== Mus musculus Protein BRICK1 (Brk1) ==

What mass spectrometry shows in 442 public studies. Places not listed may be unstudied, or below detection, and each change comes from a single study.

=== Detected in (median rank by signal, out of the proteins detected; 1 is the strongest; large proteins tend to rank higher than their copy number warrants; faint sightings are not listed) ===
- bone marrow-derived macrophages (Mus musculus with Mycobacterium avium): rank 360 of 2100 (1 study)
- bone marrow inflammatory monocytes: rank 730 of 6700 (1 study)
- microglia: rank 760 of 6100 (8 studies, middle half 580 to 1300)
- olfactory bulb: rank 760 of 5200 (2 studies, 560 to 960)
- glomeruli: rank 1100 of 9700 (1 study)
- hippocampal CA pyramidal cell layer: rank 710 of 3800 (1 study)
- mast cells: rank 950 of 6600 (1 study)
- liver-recruited macrophages: rank 820 of 4600 (1 study)
- hippocampus: rank 850 of 4300 (40 studies, middle half 650 to 1100)
- macrophages: rank 970 of 5500 (2 studies, 880 to 1100)
- peritoneal macrophages: rank 1100 of 6800 (1 study)
- Hoxb8-derived macrophages: rank 1000 of 5100 (2 studies, 760 to 1200)
- astrocytes: rank 1200 of 6800 (2 studies, 1100 to 1300)
- small cell lung cancer cells: rank 1100 of 5700 (1 study)
- splenic red pulp macrophages: rank 1200 of 6400 (1 study)
- intestinal crypts: rank 950 of 4100 (1 study)
- cerebral cortex: rank 1200 of 6300 (11 studies, middle half 960 to 2000)
- circle of Willis: rank 950 of 4000 (1 study)
- hematopoietic progenitor cells: rank 1200 of 6600 (1 study)
- hippocampal neurons: rank 1400 of 8000 (1 study)
- immortalized bone marrow-derived macrophages: rank 970 of 3900 (4 studies, 400 to 2300)
- brain: rank 1100 of 5200 (40 studies, middle half 930 to 1700)
- dentate gyrus granule cell layer: rank 970 of 3700 (1 study)
- renal proximal tubule cells: rank 760 of 2000 (1 study)
- striatum: rank 1300 of 5200 (8 studies, middle half 1000 to 1900)
- muscle: rank 1100 of 3500 (1 study)
- cortico-hippocampal neurons: rank 1100 of 3800 (1 study)
- cerebellum: rank 1400 of 6000 (7 studies, 870 to 3100)
- cortex: rank 1100 of 3400 (4 studies, 570 to 2000)
- embryonic cerebral cortex: rank 1500 of 6200 (2 studies)
- hypothalamus: rank 1200 of 3900 (9 studies, middle half 1100 to 1500)
- trachea: rank 700 of 1300 (1 study)
- intestine: rank 1700 of 7600 (3 studies, 1100 to 3000)
- bone marrow neutrophils: rank 1200 of 3700 (2 studies, 1200 to 1300)
- blood basophils: rank 1200 of 3700 (1 study)
- pancreatic cancer cells: rank 1700 of 7100 (1 study)
- Hepa 1-6 cells: rank 1600 of 6100 (2 studies, 650 to 2600)
- motor cortex: rank 960 of 2100 (1 study)
- cultured hippocampal neurons: rank 1400 of 4400 (1 study)
- full-grown oocytes: rank 1000 of 2200 (1 study)
- prefrontal cortex: rank 1700 of 6200 (3 studies, 1600 to 1900)
- Hoxb8-derived neutrophils: rank 1400 of 3900 (1 study)
- CD8+ T cells: rank 1900 of 6700 (9 studies, middle half 1500 to 2800)
- sublingual gland: rank 1400 of 3900 (1 study)
- submandibular gland: rank 1400 of 3900 (1 study)
- skin fibroblasts: rank 1700 of 5400 (1 study)
- gonadal white adipocytes: rank 2000 of 7600 (1 study)
- forebrain: rank 1600 of 4700 (2 studies, 790 to 2400)
- preosteoclasts: rank 1700 of 5600 (1 study)
- colon: rank 2000 of 7500 (5 studies, 1400 to 2900)
- lung neutrophils: rank 1500 of 3800 (1 study)
- thymus: rank 2100 of 7800 (3 studies, 1700 to 2300)
- lung fibroblasts: rank 2000 of 7100 (1 study)
- glomerulus: rank 1900 of 6200 (4 studies, 480 to 4400)
- small intestine: rank 1900 of 6000 (2 studies)
- CD4+ T cells: rank 2000 of 6600 (6 studies, 800 to 4800)
- synovial fluid: rank 1100 of 2000 (1 study)
- spinal cord macrophages: rank 2300 of 8400 (1 study)
- RAW264.7 cells (Mus musculus with Streptococcus suis): rank 1300 of 2800 (1 study)
- lens: rank 1400 of 3200 (1 study)
- spleen: rank 2100 of 7000 (10 studies, middle half 1800 to 2500)
- skin: rank 1900 of 5500 (2 studies, 1500 to 2200)
- Purkinje cells: rank 1300 of 2600 (1 study)
- brain endothelial cells: rank 1800 of 4900 (4 studies, 1600 to 3600)
- E0771 cells: rank 2000 of 6000 (1 study)
- dorsal root ganglion macrophages: rank 1100 of 1900 (1 study)
- cortical neurons: rank 2000 of 5500 (7 studies, 1200 to 3300)
- bone marrow-derived macrophages: rank 1600 of 3500 (8 studies, middle half 1100 to 1800)
- bone marrow: rank 2100 of 6200 (3 studies, 1600 to 3200)
- thalamus: rank 2600 of 8800 (1 study)
- BV-2 cells: rank 1800 of 4200 (2 studies, 1500 to 2100)
- sciatic nerve: rank 1700 of 3800 (2 studies, 1600 to 1800)
- lung: rank 2200 of 6000 (14 studies, middle half 1700 to 2500)
- naive CD4+ T cells: rank 1500 of 3100 (1 study)
- lung tumor: rank 2000 of 5000 (2 studies, 1100 to 2900)
- RAW264.7 cells: rank 2000 of 5100 (2 studies, 1700 to 2300)
- peripheral nerve: rank 1500 of 2900 (1 study)
- morula: rank 1600 of 3300 (1 study)
- femur: rank 2300 of 6200 (1 study)
- Th2 cells: rank 2400 of 7200 (1 study)
- calvarial osteoblasts: rank 2000 of 4800 (1 study)
- peritoneal exudate cells: rank 2000 of 4700 (1 study)
- Hoxb8 progenitor cells: rank 2000 of 4800 (1 study)
- primary myoblasts: rank 2200 of 6000 (1 study)
- forearm bone: rank 2400 of 6400 (1 study)
- spinal cord stem cell cultures: rank 2600 of 7700 (1 study)
- prostate: rank 1600 of 3100 (2 studies, 1600 to 1700)
- Hoxb8-FL cells: rank 1500 of 2600 (1 study)
- oocytes: rank 1900 of 3900 (2 studies, 1300 to 2500)
- stomach: rank 2600 of 7700 (3 studies, 2200 to 2700)
- GT1-7 cells: rank 1800 of 3700 (1 study)
- pericytes: rank 2100 of 5000 (1 study)
- bEnd.3 cells: rank 2200 of 5600 (1 study)
- 1-cell embryo: rank 1500 of 2500 (1 study)
- large intestine: rank 2600 of 7300 (1 study)
- epididymal white adipose tissue: rank 2100 of 4800 (5 studies, 1400 to 2600)
- embryonic fibroblasts: rank 2300 of 5500 (17 studies, middle half 2100 to 2500)
- spermatogonia: rank 2400 of 5900 (2 studies)
- skeletal muscle: rank 2500 of 6500 (3 studies, 2200 to 3300)
- MIN6 cells: rank 1700 of 3000 (1 study)
- jejunum: rank 2300 of 5400 (3 studies, 2200 to 3500)
- pelvis: rank 2400 of 6100 (1 study)
- lens fiber cells: rank 1500 of 2300 (1 study)
- colon epithelial cells: rank 2400 of 5800 (4 studies, 2000 to 3700)
- spermatocytes: rank 2700 of 7000 (1 study)
- neural stem cells: rank 2000 of 4000 (3 studies, 1900 to 2800)
- bone marrow-derived dendritic cells (Mus musculus with Murine coronavirus): rank 1600 of 2600 (1 study)
- NIH-3T3 cells: rank 2300 of 5300 (6 studies, 1800 to 2900)
- AML cells: rank 2400 of 5600 (1 study)
- primary hepatocytes: rank 2300 of 4900 (2 studies, 1700 to 2800)
- Ba/F3 cells: rank 2400 of 5300 (2 studies, 2300 to 2500)
- MutuDC cells: rank 2600 of 6400 (1 study)
- intestinal epithelial cells: rank 2800 of 7300 (1 study)
- corpus callosum: rank 2400 of 5100 (2 studies, 980 to 3800)
- bone marrow-derived dendritic cells: rank 1700 of 2600 (1 study)
- Neuro-2a cells: rank 2500 of 5500 (2 studies, 2000 to 3000)
- reprogrammed hepatocytes: rank 2100 of 3800 (1 study)
- fibroblasts: rank 2700 of 6400 (2 studies, 2200 to 3200)
- pancreatic islets: rank 2700 of 5900 (3 studies, 1900 to 3000)
- B16-F10 cells: rank 3000 of 7400 (1 study)
- dentate gyrus: rank 2100 of 3800 (2 studies, 1700 to 2600)
- muscle satellite cells: rank 1800 of 2700 (1 study)
- blood progenitor cells: rank 3200 of 8300 (1 study)
- sperm: rank 2300 of 4200 (1 study)
- calvaria: rank 2400 of 4600 (1 study)
- activated splenocytes: rank 2600 of 5000 (1 study)
- osteoclasts: rank 2200 of 3400 (1 study)
- kidney: rank 2800 of 5900 (16 studies, middle half 2500 to 3000)
- aorta: rank 2400 of 4400 (3 studies, 1900 to 2900)
- liver sinusoidal endothelial cells: rank 3000 of 6500 (1 study)
- embryonic stem cells: rank 2800 of 5500 (16 studies, middle half 2200 to 3400)
- heart left ventricle: rank 2400 of 4200 (1 study)
- N9 microglia: rank 3000 of 6300 (1 study)
- brown adipose tissue: rank 3000 of 6000 (2 studies, 2500 to 3400)
- diaphragm: rank 3000 of 6100 (1 study)
- subcutaneous white adipose tissue: rank 3000 of 6100 (3 studies, 2500 to 3400)
- lung adenocarcinoma cells: rank 2800 of 5500 (1 study)
- cardiac outflow tract: rank 3000 of 6200 (1 study)
- somites: rank 3300 of 7500 (1 study)
- left atrium: rank 2800 of 5500 (1 study)
- testis: rank 3300 of 7200 (3 studies, 3100 to 5000)
- mIMCD-3 cells: rank 2700 of 5100 (2 studies, 2600 to 2900)
- cortical GFP-negative cells: rank 2600 of 4700 (1 study)
- cecum: rank 2500 of 4200 (1 study)
- iKras PDAC cells: rank 2800 of 5100 (1 study)
- back skin: rank 2300 of 3600 (1 study)
- cardiomyocytes: rank 3000 of 5800 (2 studies, 2700 to 3300)
- bone marrow pro/pre-B cells: rank 2500 of 4200 (1 study)
- right atrium: rank 2900 of 5500 (1 study)
- peritoneal mast cells: rank 2700 of 4700 (1 study)
- right ventricle: rank 2900 of 5100 (1 study)
- pancreas: rank 3500 of 7400 (2 studies, 3100 to 3800)
- T cells: rank 3300 of 6800 (2 studies, 2800 to 3800)
- ovary: rank 3400 of 6900 (2 studies, 2600 to 4100)
- MH22a cells: rank 3200 of 6300 (1 study)
- nucleus accumbens: rank 3000 of 5400 (1 study)
- spinal cord: rank 3100 of 5400 (2 studies, 1300 to 4800)
- neocortex: rank 3000 of 5100 (1 study)
- hepatoma cells: rank 3900 of 8600 (1 study)
- anterior presomitic mesoderm: rank 3600 of 7500 (1 study)
- kidney tubules: rank 3300 of 6100 (2 studies)
- left ventricle: rank 3000 of 4900 (1 study)
- hepatocytes: rank 3200 of 5900 (2 studies, 1500 to 5000)
- C2C12 myotubes: rank 2600 of 3800 (3 studies, 1200 to 2800)
- liver: rank 3200 of 5700 (37 studies, middle half 2700 to 3600)
- colon epithelium (Mus musculus with Citrobacter rodentium): rank 3400 of 6300 (1 study)
- heart: rank 3100 of 5100 (8 studies, middle half 2600 to 3300)
- posterior presomitic mesoderm: rank 3800 of 7400 (1 study)
- dorsal root ganglion: rank 3900 of 7900 (3 studies, 2500 to 5400)
- cortical astrocytes: rank 3700 of 6500 (1 study)
- B16 cells: rank 3400 of 5600 (1 study)
- γδT17 cells: rank 3600 of 6100 (1 study)
- preCFU-E bone marrow progenitors: rank 3100 of 4400 (1 study)
- intestinal organoids: rank 3400 of 5300 (2 studies, 2800 to 3900)
- pluripotent stem cells: rank 3900 of 7000 (1 study)
- neuroblastoma tumor: rank 4200 of 8200 (2 studies, 2500 to 5900)
- embryo head: rank 4000 of 7400 (1 study)
- ileum: rank 3700 of 6100 (1 study)
- pancreatic epithelial cells: rank 3600 of 5400 (1 study)
- round spermatids: rank 4100 of 7000 (1 study)
- embryo: rank 3700 of 5700 (1 study)
- AML12 cells: rank 3800 of 5800 (2 studies, 2400 to 5200)
- head: rank 3800 of 5800 (1 study)
- distal colon: rank 3900 of 6000 (1 study)
- gonadal adipose tissue: rank 4200 of 6400 (1 study)
- proximal colon: rank 4000 of 5900 (1 study)
- NSC-34 cells: rank 4400 of 6300 (1 study)
- lymph node T cells: rank 4800 of 7000 (1 study)
- B cells: rank 5100 of 7500 (1 study)

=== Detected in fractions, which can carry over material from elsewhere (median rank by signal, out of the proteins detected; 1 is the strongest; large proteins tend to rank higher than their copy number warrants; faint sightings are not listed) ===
- cortical neuron neurites, neurites: rank 340 of 4500 (1 study)
- cortical neuron soma, soma: rank 450 of 5800 (1 study)
- cytotoxic T cells, extracellular vesicles: rank 260 of 1500 (1 study)
- hippocampus, synaptosomes: rank 800 of 5000 (3 studies, 700 to 1300)
- lung, nuclear extract: rank 1100 of 7400 (1 study)
- kidney, nuclear extract: rank 1100 of 7200 (1 study)
- SCLC cells, extracellular vesicles: rank 660 of 2300 (1 study)
- gonadal white adipocytes, culture medium: rank 1200 of 6900 (1 study)
- cerebral cortex, synaptosomes: rank 1400 of 8100 (1 study)
- hippocampus, cytosol: rank 1400 of 7800 (1 study)
- brain, extracellular vesicles: rank 980 of 3700 (1 study)
- striatum, synaptosomes: rank 1400 of 7800 (1 study)
- bone marrow neutrophils, neutrophil extracellular traps: rank 1100 of 4600 (1 study)
- brain microvessels, microvascular fragments: rank 1700 of 9100 (1 study)
- inferior colliculus, synaptosome-enriched P2 fraction: rank 1200 of 4700 (1 study)
- brain endothelial cells, extracellular vesicles: rank 1300 of 4900 (1 study)
- cerebral cortex, cytosol: rank 1700 of 8200 (1 study)
- bone marrow, cytoplasm: rank 1800 of 7300 (1 study)

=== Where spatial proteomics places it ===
- plasma membrane (UniProt gives cytoplasm and cytoskeleton): E14TG2a cells

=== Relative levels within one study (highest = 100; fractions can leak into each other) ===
- thymus 100, spleen 86, lung 40
- hippocampus 100, cerebral cortex 84, cerebellum 47
- brain 100, kidney 32, liver 25
- brain 100, small intestine 49, lung 37, large intestine 36, down to heart 13
- fractions of neural stem cells: cytosol 100, whole 76, nucleus 48
- hippocampus 100, frontal cortex 90, septum 87, striatum 73, down to cerebellum 43
- fractions of 4T1 cells: small extracellular vesicles 100, large extracellular vesicles 73, 2800 g pellet 67, motile vesicles 67, down to blebbisomes 39

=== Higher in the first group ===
- primary B cells from mouse lymph nodes; activated vs naive: quantified only in Activated control (n=3)
- decellularized extracellular matrix of colon from mice; DSS colitis day 80 vs healthy: 3.4x (n=5)
- mouse embryonic stem cell-derived gastruloids; 72 h vs 0 h: 1.5x (n=3)
- neutrophils differentiated from mouse Hoxb8 cells for 4 days vs mouse Hoxb8 cell-derived progenitors, before differentiation; day 4 neutrophils vs day 0 progenitors, control cells: 1.9x (n=3)
- left ventricle of adult mice; high-fat diet, L-NAME and chronic hypoxia vs standard chow diet: 1.6x (n=5)
- liver of male C57BL/6 mice; NPLC0393 vs no NPLC0393, both with CCl4: 1.3x (n=3)
- liver of Ldlr-deficient mice; high-fat diet vs regular chow diet, 6 months: 2.5x (n=6)
- mouse NIH-3T3 fibroblasts; valinomycin vs vehicle: 2x (n=3)
- right ventricle of mice; Pkp2 conditional knockout vs control: 1.4x (n=5)
- right ventricle of adult mice; chronic hypoxia vs standard chow diet (normoxia): 1.7x (n=4)
- spleen of C57BL/6J mice; 4 weeks vs 1 week of age: 1.7x (n=10)
- testis of six-week-old male C57 mice; NHWD870 (4 mg/kg, 3 weeks) vs untreated: 1.4x (n=3)

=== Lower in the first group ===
- EpCAM+ colonic epithelial cells sorted from distal colon of C57BL/6 mice; wild-type C. rodentium-attached cells (6 dpi) vs uninfected: 2.6x (n=3)
- EpCAM+ colonic epithelial cells sorted from distal colon of C57BL/6 mice; CRM12 C. rodentium-attached cells (6 dpi) vs uninfected: 2.6x (n=3)
- EpCAM+ colonic epithelial cells sorted from distal colon of C57BL/6 mice; C. rodentium-attached vs non-attached cells, CRM12 infection at 6 dpi: 1.3x (n=3)
- mouse E14Tg2a embryonic stem cells; 2iL to serum/LIF for 3 days vs 2iL: 1.7x (n=3)
- kidney of adult mice; unilateral ureteral obstruction vs sham operation: 1.7x (n=5)
- CD11b-positive microglia isolated from cerebrum of mice; APP NL-G-F knock-in vs wild type, 12 months old: 1.6x (n=3)
- sorted male germ cells from mouse testis; zygotene vs leptotene spermatocytes: 1.5x (n=3)

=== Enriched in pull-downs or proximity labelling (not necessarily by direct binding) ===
- anti-GFP pull-downs from mouse CAD cells; GFP-Eps8 pull-down vs GFP alone, both treated with 50 µM CK-666 for 1 h: quantified only in Eps8 CK-666 (n=5)
- anti-GFP pull-downs from mouse CAD cells; IRSp53-GFP pull-down vs GFP alone, both untreated: 8x (n=5)

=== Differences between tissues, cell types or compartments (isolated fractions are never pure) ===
- Mus musculus; brain capillary fraction vs whole brain lysate: 1.7x lower (n=4)
- Mus musculus; cerebellum vs frontal cortex: 2.1x lower (n=8)
- Mus musculus; dorsal spinal cord vs dorsal root ganglia: quantified only in DRG (n=6)
- Mus musculus; kidney vs brain: 3.2x lower (n=2)
- Mus musculus nuclear extract; kidney vs liver, ZT4: 3.7x higher (n=3)
- Mus musculus nuclear extract; kidney vs liver, ZT7: 2.6x higher (n=3)
- Mus musculus; liver vs brain: 4.1x lower (n=2)
- Mus musculus nuclear extract; lung vs liver, ZT7: 4x higher (n=3)
- Mus musculus nuclear extract; lung vs liver, ZT10: 3.1x higher (n=3)
- mouse neural stem cells; nucleus vs cytosol: 2.1x lower (n=4)
- Mus musculus; sorted mast cells vs total peritoneal exudate cells: 1.9x lower (n=6)